C19orf70 (MICOS complex subunit MIC13) in Bos taurus [E1B9I1]

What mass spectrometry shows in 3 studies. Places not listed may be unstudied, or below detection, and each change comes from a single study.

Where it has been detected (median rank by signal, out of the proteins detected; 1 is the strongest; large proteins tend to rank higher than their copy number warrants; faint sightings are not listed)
peripheral blood lymphocytes — no. 1200 of 1900 (1 study)
anterior pituitary — no. 2500 of 3800 (1 study)
testis — no. 2900 of 4400 (1 study)